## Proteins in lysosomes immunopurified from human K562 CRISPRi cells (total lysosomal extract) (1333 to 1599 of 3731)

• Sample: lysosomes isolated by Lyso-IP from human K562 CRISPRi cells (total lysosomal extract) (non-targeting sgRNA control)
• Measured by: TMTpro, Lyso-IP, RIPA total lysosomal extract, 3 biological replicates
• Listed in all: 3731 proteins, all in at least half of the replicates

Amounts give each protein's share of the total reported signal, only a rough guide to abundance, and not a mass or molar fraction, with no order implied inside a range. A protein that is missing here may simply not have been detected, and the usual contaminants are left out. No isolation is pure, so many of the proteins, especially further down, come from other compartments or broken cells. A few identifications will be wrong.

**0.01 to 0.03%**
Symbol	Description
AARS2	Alanine--tRNA ligase, mitochondrial
ABCC10	ATP-binding cassette sub-family C member 10
ACACA	Acetyl-CoA carboxylase 1
ADSS2	Adenylosuccinate synthetase isozyme 2
AGK	Acylglycerol kinase, mitochondrial
AGTRAP	Type-1 angiotensin II receptor-associated protein
AHSA1	Activator of 90 kDa heat shock protein ATPase homolog 1
AK4	Adenylate kinase 4, mitochondrial
ALDH1A2	Retinal dehydrogenase 2
ALDOC	Fructose-bisphosphate aldolase C
ALG5	Dolichyl-phosphate beta-glucosyltransferase
ALYREF	THO complex subunit 4
ANP32E	Acidic leucine-rich nuclear phosphoprotein 32 family member E
ANTXR2	Anthrax toxin receptor 2
APEH	Acylamino-acid-releasing enzyme
APOE	Apolipoprotein E
ARL6IP4	ADP-ribosylation factor-like protein 6-interacting protein 4
ARPC3	Actin-related protein 2/3 complex subunit 3
ARRDC1	Arrestin domain-containing protein 1
ATIC	Bifunctional purine biosynthesis protein ATIC
ATP13A1	Endoplasmic reticulum transmembrane helix translocase
ATP5ME	ATP synthase F(0) complex subunit e, mitochondrial
AUP1	Lipid droplet-regulating VLDL assembly factor AUP1
B3GNT2	N-acetyllactosaminide beta-1,3-N-acetylglucosaminyltransferase 2
BCL2L13	Bcl-2-like protein 13
BCR	Breakpoint cluster region protein
BNIP1	Vesicle transport protein SEC20
BORCS5	BLOC-1-related complex subunit 5
BTF3L4	Transcription factor BTF3 homolog 4
CCDC86	Coiled-coil domain-containing protein 86
CCPG1	Cell cycle progression protein 1
CDCP1	CUB domain-containing protein 1
CFH	Complement factor H
CHIC2	Cysteine-rich hydrophobic domain-containing protein 2
CHMP5	Charged multivesicular body protein 5
CHMP6	Charged multivesicular body protein 6
CISD2	CDGSH iron-sulfur domain-containing protein 2
CLDND1	Claudin domain-containing protein 1
CLIC4	Chloride intracellular channel protein 4
CLIP1	CAP-Gly domain-containing linker protein 1
CLPTM1	Putative lipid scramblase CLPTM1
CMIP	C-Maf-inducing protein
CNPY2	Protein canopy homolog 2
COX20	Cytochrome c oxidase assembly protein COX20, mitochondrial
CPT2	Carnitine O-palmitoyltransferase 2, mitochondrial
CSNK1A1	Casein kinase I isoform alpha
CYP51A1	Lanosterol 14-alpha demethylase
CYRIB	CYFIP-related Rac1 interactor B
DAAM1	Disheveled-associated activator of morphogenesis 1
DAD1	Dolichyl-diphosphooligosaccharide--protein glycosyltransferase subunit DAD1
DAGLB	Diacylglycerol lipase-beta
DARS2	Aspartate--tRNA ligase, mitochondrial
DAZAP1	DAZ-associated protein 1
DDX39B	Spliceosome RNA helicase DDX39B
DEK	Protein DEK
DHCR24	Delta(24)-sterol reductase
DIPK2A	Divergent protein kinase domain 2A
DKC1	H/ACA ribonucleoprotein complex subunit DKC1
DLG1	Disks large homolog 1
DNAJA3	DnaJ homolog subfamily A member 3, mitochondrial
DNAJC8	DnaJ homolog subfamily C member 8
DNASE2	Deoxyribonuclease-2-alpha
DNM1L	Dynamin-1-like protein
DSC2	Desmocollin-2
DYNC1I2	Cytoplasmic dynein 1 intermediate chain 2
EBAG9	Receptor-binding cancer antigen expressed on SiSo cells
ECE1	Endothelin-converting enzyme 1
EIF4B	Eukaryotic translation initiation factor 4B
EMC8	ER membrane protein complex subunit 8
EMD	Emerin
EMP3	Epithelial membrane protein 3
ERAP1	Endoplasmic reticulum aminopeptidase 1
ERGIC3	Endoplasmic reticulum-Golgi intermediate compartment protein 3
ERH	Enhancer of rudimentary homolog
FAM20B	Glycosaminoglycan xylosylkinase
FAM83A	Protein FAM83A
FBXL20	F-box/LRR-repeat protein 20
FCGR2C	Low affinity immunoglobulin gamma Fc region receptor II-c
FDPS	Farnesyl pyrophosphate synthase
FKBP2	Peptidyl-prolyl cis-trans isomerase FKBP2
FKBP8	Peptidyl-prolyl cis-trans isomerase FKBP8
FUBP3	Far upstream element-binding protein 3
FUNDC2	FUN14 domain-containing protein 2
GFPT1	Glutamine--fructose-6-phosphate aminotransferase [isomerizing] 1
GLO1	Lactoylglutathione lyase
GOLM2	Protein GOLM2
GOLPH3	Golgi phosphoprotein 3
GOSR1	Golgi SNAP receptor complex member 1
GOT1	Aspartate aminotransferase, cytoplasmic
GSR	Glutathione reductase, mitochondrial
GULP1	PTB domain-containing engulfment adapter protein 1
HACD3	Very-long-chain (3R)-3-hydroxyacyl-CoA dehydratase 3
HK2	Hexokinase-2
HLTF	Helicase-like transcription factor
HMBS	Porphobilinogen deaminase
HMGA1	High mobility group protein HMG-I/HMG-Y
HMGN1	Non-histone chromosomal protein HMG-14
HNRNPF	Heterogeneous nuclear ribonucleoprotein F
HP1BP3	Heterochromatin protein 1-binding protein 3
HSD17B12	Very-long-chain 3-oxoacyl-CoA reductase
ICAM2	Intercellular adhesion molecule 2
IER3IP1	Immediate early response 3-interacting protein 1
IFITM3	Interferon-induced transmembrane protein 3
IGF2BP3	Insulin-like growth factor 2 mRNA-binding protein 3
INPPL1	Phosphatidylinositol 3,4,5-trisphosphate 5-phosphatase 2
IQGAP2	Ras GTPase-activating-like protein IQGAP2
ITGA5	Integrin alpha-5
LARP1	La-related protein 1
LASP1	LIM and SH3 domain protein 1
LEPR	Leptin receptor
LMAN2L	VIP36-like protein
LSG1	Large subunit GTPase 1 homolog
LSM2	U6 snRNA-associated Sm-like protein LSm2
LYPLA1	Acyl-protein thioesterase 1
MAGEB1	Melanoma-associated antigen B1
MAIP1	m-AAA protease-interacting protein 1, mitochondrial
MANF	Mesencephalic astrocyte-derived neurotrophic factor
MAPRE1	Microtubule-associated protein RP/EB family member 1
MGAT1	Alpha-1,3-mannosyl-glycoprotein 2-beta-N-acetylglucosaminyltransferase
MIA2	Melanoma inhibitory activity protein 2
MRPL21	Large ribosomal subunit protein bL21m
MRPL37	Large ribosomal subunit protein mL37
MRPL39	Large ribosomal subunit protein mL39
MRPL41	Large ribosomal subunit protein mL41
MRPL49	Large ribosomal subunit protein mL49
MRPS16	Small ribosomal subunit protein bS16m
MRPS7	Small ribosomal subunit protein uS7m
MSMO1	Methylsterol monooxygenase 1
MTHFD1	C-1-tetrahydrofolate synthase, cytoplasmic
MYH11	Myosin-11
NAA15	N-alpha-acetyltransferase 15, NatA auxiliary subunit
NADK2	NAD kinase 2, mitochondrial
NDRG3	Protein NDRG3
NDUFA10	NADH dehydrogenase [ubiquinone] 1 alpha subcomplex subunit 10, mitochondrial
NDUFB6	NADH dehydrogenase [ubiquinone] 1 beta subcomplex subunit 6
NDUFB7	NADH dehydrogenase [ubiquinone] 1 beta subcomplex subunit 7
NDUFC2	NADH dehydrogenase [ubiquinone] 1 subunit C2
NECAP2	Adaptin ear-binding coat-associated protein 2
NEU3	Sialidase-3
NFX1	Transcriptional repressor NF-X1
NIBAN1	Protein Niban 1
NPEPPS	Puromycin-sensitive aminopeptidase
NRDC	Nardilysin
NT5C3A	Cytosolic 5'-nucleotidase 3A
NUDT5	ADP-sugar pyrophosphatase
NUP107	Nuclear pore complex protein Nup107
NUP133	Nuclear pore complex protein Nup133
OSBPL11	Oxysterol-binding protein-related protein 11
OSBPL3	Oxysterol-binding protein-related protein 3
OXA1L	Mitochondrial inner membrane protein OXA1L
PACSIN2	Protein kinase C and casein kinase substrate in neurons protein 2
PAK1IP1	p21-activated protein kinase-interacting protein 1
PARK7	Parkinson disease protein 7
PCBP1	Poly(rC)-binding protein 1
PCK2	Phosphoenolpyruvate carboxykinase [GTP], mitochondrial
PDCD6	Programmed cell death protein 6
PFDN2	Prefoldin subunit 2
PINX1	PIN2/TERF1-interacting telomerase inhibitor 1
PLOD3	Multifunctional procollagen lysine hydroxylase and glycosyltransferase LH3
PLP2	Proteolipid protein 2
PMPCB	Mitochondrial-processing peptidase subunit beta
PNN	Pinin
POLDIP2	Polymerase delta-interacting protein 2
POLR1G	DNA-directed RNA polymerase I subunit RPA34
PPA1	Inorganic pyrophosphatase
PPAT	Amidophosphoribosyltransferase
PPT2	Lysosomal thioesterase PPT2
PRKAR2A	cAMP-dependent protein kinase type II-alpha regulatory subunit
PRKCB	Protein kinase C beta type
PRKCD	Protein kinase C delta type
PRRC1	Protein PRRC1
PSEN2	Presenilin-2
PSMA2	Proteasome subunit alpha type-2
PSMB1	Proteasome subunit beta type-1
PWP1	Periodic tryptophan protein 1 homolog
QARS1	Glutamine--tRNA ligase
QSOX2	Sulfhydryl oxidase 2
RAB1C	Putative Ras-related protein Rab-1C
RBM25	RNA-binding protein 25
RBM28	RNA-binding protein 28
RBM8A	RNA-binding protein 8A
RBMX2	RNA-binding motif protein, X-linked 2
RBMXL3	RNA-binding motif protein, X-linked-like-3
REEP5	Receptor expression-enhancing protein 5
REXO2	Oligoribonuclease, mitochondrial
RNF149	E3 ubiquitin-protein ligase RNF149
ROCK1	Rho-associated protein kinase 1
RPS19BP1	Active regulator of SIRT1
RPS24	Small ribosomal subunit protein eS24
RRP1B	Ribosomal RNA processing protein 1 homolog B
SAR1A	Small COPII coat GTPase SAR1A
SARS1	Serine--tRNA ligase, cytoplasmic
SEC31A	Protein transport protein Sec31A
SEC61B	Protein transport protein Sec61 subunit beta
SEC62	Translocation protein SEC62
SELENOF	Selenoprotein F
SEPTIN11	Septin-11
SF3A1	Splicing factor 3A subunit 1
SKP1	S-phase kinase-associated protein 1
SLC25A4	ADP/ATP translocase 1
SLC35B2	Adenosine 3'-phospho 5'-phosphosulfate transporter 1
SLC39A10	Zinc transporter ZIP10
SLC39A8	Metal cation symporter ZIP8
SLC4A1	Band 3 anion transport protein
SLC7A1	High affinity cationic amino acid transporter 1
SLC9A6	Sodium/hydrogen exchanger 6
SLTM	SAFB-like transcription modulator
SMAP2	Stromal membrane-associated protein 2
SMARCC1	SWI/SNF complex subunit SMARCC1
SMC2	Structural maintenance of chromosomes protein 2
SMC4	Structural maintenance of chromosomes protein 4
SNU13	NHP2-like protein 1
SNX27	Sorting nexin-27
SNX5	Sorting nexin-5
SPECC1	Cytospin-B
SPTLC2	Serine palmitoyltransferase 2
SQSTM1	Sequestosome-1
SRRT	Serrate RNA effector molecule homolog
SRSF5	Serine/arginine-rich splicing factor 5
SSR4	Translocon-associated protein subunit delta
ST3GAL2	CMP-N-acetylneuraminate-beta-galactosamide-alpha-2,3-sialyltransferase 2
ST6GAL1	Beta-galactoside alpha-2,6-sialyltransferase 1
STX18	Syntaxin-18
STX5	Syntaxin-5
STX6	Syntaxin-6
STXBP5	Syntaxin-binding protein 5
TAOK2	Serine/threonine-protein kinase TAO2
TBL2	Transducin beta-like protein 2
TIMM23	Mitochondrial import inner membrane translocase subunit Tim23
TIMM50	Mitochondrial import inner membrane translocase subunit TIM50
TMED2	Transmembrane emp24 domain-containing protein 2
TMEM43	Transmembrane protein 43
TMEM9B	Transmembrane protein 9B
TMT1A	Thiol S-methyltransferase TMT1A
TNFRSF10A	Tumor necrosis factor receptor superfamily member 10A
TNPO3	Transportin-3
TOM1L1	TOM1-like protein 1
TOMM22	Mitochondrial import receptor subunit TOM22 homolog
TPD52L1	Tumor protein D53
TPP2	Tripeptidyl-peptidase 2
TPT1	Translationally-controlled tumor protein
TPX2	Targeting protein for Xklp2
TRIP10	Cdc42-interacting protein 4
TSR3	18S rRNA aminocarboxypropyltransferase
TTLL12	Tubulin--tyrosine ligase-like protein 12
TUBG1	Tubulin gamma-1 chain
TXNRD2	Thioredoxin reductase 2, mitochondrial
U2AF2	Splicing factor U2AF 65 kDa subunit
U2SURP	U2 snRNP-associated SURP motif-containing protein
UAP1	UDP-N-acetylhexosamine pyrophosphorylase
UBE2V1	Ubiquitin-conjugating enzyme E2 variant 1
UBXN4	UBX domain-containing protein 4
UQCRFS1P1	Putative cytochrome b-c1 complex subunit Rieske-like protein 1
USP14	Ubiquitin carboxyl-terminal hydrolase 14
USP15	Ubiquitin carboxyl-terminal hydrolase 15
VAMP3	Vesicle-associated membrane protein 3
VTI1A	Vesicle transport through interaction with t-SNAREs homolog 1A
WDR11	WD repeat-containing protein 11
WDR24	GATOR2 complex protein WDR24
WDR46	WD repeat-containing protein 46
WDR5	WD repeat-containing protein 5
WDR81	WD repeat-containing protein 81
WDR91	WD repeat-containing protein 91
WWP2	NEDD4-like E3 ubiquitin-protein ligase WWP2
YIPF3	Protein YIPF3
YME1L1	ATP-dependent zinc metalloprotease YME1L1
YWHAQ	14-3-3 protein theta